**PA5508 (Probable glutamine synthetase) in Pseudomonas aeruginosa [Q9HT65]**

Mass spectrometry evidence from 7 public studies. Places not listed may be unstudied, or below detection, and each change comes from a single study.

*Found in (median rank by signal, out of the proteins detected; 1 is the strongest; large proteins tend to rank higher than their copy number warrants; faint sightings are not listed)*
- cultured cells (Pseudomonas aeruginosa with Pseudomonas phage WCHPA-P1) [rank 1400 of 3400 (1 study)]
- cultured cells [rank 1500 of 3500 (6 studies, 1400 to 1800)]
- cultured cells (Pseudomonas aeruginosa with Pseudomonas phage phiKZ) [rank 1600 of 3300 (1 study)]

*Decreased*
- hydrogen peroxide (2 h) vs untreated 2 h control [Pseudomonas aeruginosa clinical isolate LESB58 grown in cation-adjusted Mueller-Hinton broth]: 1.6-fold (n=4)